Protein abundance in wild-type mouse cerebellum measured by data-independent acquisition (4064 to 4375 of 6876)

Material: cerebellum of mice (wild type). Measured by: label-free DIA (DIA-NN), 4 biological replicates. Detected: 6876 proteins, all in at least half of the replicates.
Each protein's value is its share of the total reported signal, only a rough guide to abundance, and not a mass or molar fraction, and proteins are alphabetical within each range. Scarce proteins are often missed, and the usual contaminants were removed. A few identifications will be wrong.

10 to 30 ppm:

| symbol | accession |
| --- | --- |
| Abcd2 | Q61285 |
| Abcg2 | Q7TMS5 |
| Abhd17b | Q7M759 |
| Adar | Q99MU3 |
| Adcy9 | P51830 |
| Afg3l1 | Q920A7 |
| Aftph | Q80WT5 |
| Ag2 | Q3UPL5 |
| Agtpbp1 | Q641K1 |
| Ahdc1 | Q6PAL7 |
| Ahsg | P29699 |
| Akap8 | Q9DBR0 |
| Amigo1 | Q80ZD8 |
| Anapc4 | Q91W96 |
| Ankrd17 | Q99NH0 |
| Ankrd34a | B2RW11 |
| Anxa11 | P97384 |
| Arhgap39 | P59281 |
| Arhgef9 | Q3UTH8 |
| Astn2 | Q80Z10 |
| Atl3 | Q91YH5 |
| Atp2c1 | Q80XR2 |
| Bcam | Q9R069 |
| Bckdk | O55028 |
| Brcc3 | P46737 |
| C2cd5 | Q7TPS5 |
| Ca1 | P13634 |
| Cacna1e | Q61290 |
| Camsap1 | A2AHC3 |
| Cavin3 | Q91VJ2 |
| Ccdc28b | Q8CEG5 |
| Ccs | Q9WU84 |
| Cdc40 | Q9DC48 |
| Cerk | Q8K4Q7 |
| Cfap418 | Q3UJP5 |
| Chm | Q9QXG2 |
| Cldnd1 | Q9CQX5 |
| Cmpk2 | Q3U5Q7 |
| Cnnm3 | Q32NY4 |
| Cnot7 | Q60809 |
| Cnpy3 | Q9DAU1 |
| Cnpy4 | Q8BQ47 |
| Cog5 | Q8C0L8 |
| Cop1 | Q9R1A8 |
| Coq3 | Q8BMS4 |
| Coq8b | Q566J8 |
| Cpeb3 | Q7TN99 |
| Cpm | Q80V42 |
| Cptp | Q8BS40 |
| Ctdp1 | Q7TSG2 |
| Ctps2 | P70303 |
| Cyp2j9 | Q924D1 |
| Dctn6 | Q9WUB4 |
| Dcx | O88809 |
| Degs1 | O09005 |
| Dennd4b | Q3U1Y4 |
| Derpc | P0CG14 |
| Dgkq | Q6P5E8 |
| Dhcr24 | Q8VCH6 |
| Dhps | Q3TXU5 |
| Dhx36 | Q8VHK9 |
| Dipk1b | Q99ML4 |
| Dnajc10 | Q9DC23 |
| Dnajc13 | D4AFX7 |
| Dpp7 | Q9ET22 |
| Edc3 | Q8K2D3 |
| Eef1akmt2 | Q9D853 |
| Eefsec | Q9JHW4 |
| Eepd1 | Q3TGW2 |
| Efnb2 | P52800 |
| Efr3a | Q8BG67 |
| Elmo1 | Q8BPU7 |
| Entpd5 | Q9WUZ9 |
| Ephx2 | P34914 |
| Epn3 | Q91W69 |
| Ergic3 | Q9CQE7 |
| Exosc8 | Q9D753 |
| F13a1 | Q8BH61 |
| Faah | O08914 |
| Fads1 | Q920L1 |
| Fads6 | Q80UG1 |
| Faim | Q9WUD8 |
| Fbxl20 | Q9CZV8 |
| Fbxo4 | Q8CHQ0 |
| Fn1 | P11276 |
| Foxk1 | P42128 |
| Frmd4a | Q8BIE6 |
| Fzd7 | Q61090 |
| Gabpa | Q00422 |
| Gabrb1 | P50571 |
| Garnl3 | Q3V0G7 |
| Gba2 | Q69ZF3 |
| Gbf1 | Q6DFZ1 |
| Gcc1 | Q9D4H2 |
| Gdf10 | P97737 |
| Gga1 | Q8R0H9 |
| Gnal | Q8CGK7 |
| Gne | Q91WG8 |
| Gng13 | Q9JMF3 |
| Golga3 | P55937 |
| Golga7 | Q91W53 |
| Golm2 | Q6P2L7 |
| Gosr2 | O35166 |
| Gpcpd1 | Q8C0L9 |
| Gpx7 | Q99LJ6 |
| Gtf2b | P62915 |
| Gtf2f1 | Q3THK3 |
| Gtf3c1 | Q8K284 |
| Gucy1a2 | F8VQK3 |
| Hdac4 | Q6NZM9 |
| Hivep2 | Q3UHF7 |
| Ift22 | Q9DAI2 |
| Il1rap | Q61730 |
| Inppl1 | Q6P549 |
| Itga6 | Q61739 |
| Jpt2 | Q6PGH2 |
| Katnb1 | Q8BG40 |
| Kcnip1 | Q9JJ57 |
| Kcnk12 | Q76M80 |
| Kcnn2 | P58390 |
| Kdm3b | Q6ZPY7 |
| Kiaa1549 | Q68FD9 |
| Kirrel3 | Q8BR86 |
| Klhl9 | Q6ZPT1 |
| Krr1 | Q8BGA5 |
| Lamb1 | P02469 |
| Lamtor2 | Q9JHS3 |
| Larp4 | Q8BWW4 |
| Larp4b | Q6A0A2 |
| Lig3 | P97386 |
| Lpcat1 | Q3TFD2 |
| Lrrc8c | Q8R502 |
| Lrrfip2 | Q91WK0 |
| Lsm11 | Q8BUV6 |
| Lsm14a | Q8K2F8 |
| Macrod2 | Q3UYG8 |
| Maged1 | Q9QYH6 |
| Map3k4 | O08648 |
| Map4k5 | Q8BPM2 |
| Mapda | Q80SY6 |
| Mcf2l | Q64096 |
| Meaf6 | Q2VPQ9 |
| Meak7 | Q8K0P3 |
| Med1 | Q925J9 |
| Med6 | Q921D4 |
| Metap1 | Q8BP48 |
| Mfge8 | P21956 |
| Mical1 | Q8VDP3 |
| Miga2 | Q8BK03 |
| Mios | Q8VE19 |
| Mrpl10 | Q3TBW2 |
| Mrpl19 | Q9D338 |
| Mrps31 | Q61733 |
| Mrps9 | Q9D7N3 |
| Myh11 | O08638 |
| Myorg | Q69ZQ1 |
| Naa35 | Q6PHQ8 |
| Nap1l5 | Q9JJF0 |
| Napepld | Q8BH82 |
| Ndel1 | Q9ERR1 |
| Nek7 | Q9ES74 |
| Nek9 | Q8K1R7 |
| Nemf | Q8CCP0 |
| Niban2 | Q8R1F1 |
| Nkiras1 | Q8CEC5 |
| Nlrx1 | Q3TL44 |
| Nr3c1 | P06537 |
| Nt5c3b | Q3UFY7 |
| Ntrk3 | Q6VNS1 |
| Nubp1 | Q9R060 |
| P33monox | Q9DBN4 |
| Pde2a | Q922S4 |
| Pdlim3 | O70209 |
| Pds5a | Q6A026 |
| Phf2 | Q9WTU0 |
| Phip | Q8VDD9 |
| Pik3ca | P42337 |
| Pitpnm2 | Q6ZPQ6 |
| Plekha1 | Q8BUL6 |
| Plekha5 | E9Q6H8 |
| Plekhf1 | Q3TB82 |
| Plscr3 | Q9JIZ9 |
| Pnkp | Q9JLV6 |
| Ppm1e | Q80TL0 |
| Ppox | P51175 |
| Ppp1r10 | Q80W00 |
| Ppp1r8 | Q8R3G1 |
| Ppp4r4 | Q8C0Y0 |
| Ptdss1 | Q99LH2 |
| Ptpmt1 | Q66GT5 |
| Ptpn1 | P35821 |
| Pum1 | Q80U78 |
| Pum3 | Q8BKS9 |
| Q3UE31 | Q3UE31 |
| Q6PIU9 | Q6PIU9 |
| Q80X32 | Q80X32 |
| Q8K039 | Q8K039 |
| Q8K207 | Q8K207 |
| Rab11fip2 | G3XA57 |
| Rab15 | Q8K386 |
| Rab22a | P35285 |
| Rab3ip | Q68EF0 |
| Ramac | Q9CQY2 |
| Rasa2 | P58069 |
| Rbfox1 | Q9JJ43 |
| Rbm22 | Q8BHS3 |
| Rbm42 | Q91V81 |
| Rbm5 | Q91YE7 |
| Rbm6 | S4R1W5 |
| Rbx1 | P62878 |
| Rcan1 | Q9JHG6 |
| Rcor1 | Q8CFE3 |
| Rdh13 | Q8CEE7 |
| Rgl3 | Q3UYI5 |
| Rgs10 | Q9CQE5 |
| Rgs20 | Q9QZB1 |
| Rnf141 | Q99MB7 |
| Rnf20 | Q5DTM8 |
| Rnf220 | Q6PDX6 |
| Rora | P51448 |
| Rpa2 | Q62193 |
| Rpa3 | Q9CQ71 |
| Rpia | P47968 |
| Rprd2 | Q6NXI6 |
| Rras | P10833 |
| Rsrc2 | A2RTL5 |
| Rufy1 | Q8BIJ7 |
| Sacs | Q9JLC8 |
| Samhd1 | Q60710 |
| Scaf11 | E9PZM7 |
| Scamp2 | Q9ERN0 |
| Scg5 | P12961 |
| Scly | Q9JLI6 |
| Sdf2l1 | Q9ESP1 |
| Sdf4 | Q61112 |
| Seh1l | Q8R2U0 |
| Serpinb1b | Q8VHP7 |
| Sipa1l2 | Q80TE4 |
| Slc12a7 | Q9WVL3 |
| Slc23a2 | Q9EPR4 |
| Slc25a53 | A2AF28 |
| Slc30a1 | Q60738 |
| Slc4a1ap | E9PX68 |
| Slc7a14 | Q8BXR1 |
| Slc8a3 | S4R2P9 |
| Smarcd2 | Q99JR8 |
| Smarcd3 | Q6P9Z1 |
| Smpd1 | Q04519 |
| Smpd3 | Q9JJY3 |
| Smpd4 | Q6ZPR5 |
| Sod1 | P08228 |
| Sod3 | O09164 |
| Sort1 | Q6PHU5 |
| Sppl2b | Q3TD49 |
| Srpk1 | O70551 |
| St3gal2 | Q11204 |
| Steap2 | Q8BWB6 |
| Stk32a | Q8BGW6 |
| Stt3b | Q3TDQ1 |
| Stx17 | Q9D0I4 |
| Sun2 | Q8BJS4 |
| Swi5 | Q8K3D3 |
| Syt4 | P40749 |
| Tab1 | Q8CF89 |
| Taf9 | Q8VI33 |
| Taok1 | Q5F2E8 |
| Tcaf1 | Q8BNE1 |
| Tesc | Q9JKL5 |
| Thsd7a | Q69ZU6 |
| Tlcd1 | Q99JT6 |
| Tmcc3 | Q8R310 |
| Tmem177 | Q8BPE4 |
| Tmem63b | Q3TWI9 |
| Tmem9 | Q9CR23 |
| Tmod3 | Q9JHJ0 |
| Tns1 | E9Q0S6 |
| Traf3 | Q60803 |
| Trappc10 | Q3TLI0 |
| Trappc14 | Q3UTZ3 |
| Trhde | Q8K093 |
| Trim32 | Q8CH72 |
| Tro | Q6DIC6 |
| Trpc3 | Q9QZC1 |
| Tsc2 | Q61037 |
| Tspan9 | Q8BJU2 |
| Tstd3 | Q9D0B5 |
| Ttc19 | Q8CC21 |
| Ttc5 | Q99LG4 |
| Ttc9c | Q810A3 |
| Ttyh3 | Q6P5F7 |
| Txlna | Q6PAM1 |
| Ube4a | E9Q735 |
| Uhrf1bp1 | B2KF50 |
| Unk | Q8BL48 |
| Usp31 | E9Q6Y8 |
| Vamp5 | Q9Z2P8 |
| Vkorc1l1 | Q6TEK5 |
| Vps26c | O35075 |
| Wdfy3 | Q6VNB8 |
| Wdr45 | Q91VM3 |
| Yes1 | Q04736 |
| Yif1b | Q9CX30 |
| Yme1l1 | O88967 |
| Zbtb8os | Q505B7 |
| Zdhhc5 | Q8VDZ4 |
| Zfand5 | O88878 |
| Zfand6 | Q9DCH6 |
| Zfpl1 | Q9DB43 |
| Zfx | P17012 |
| Znf219 | Q6IQX8 |
| Znf830 | Q8R1N0 |
| Zpr1 | Q62384 |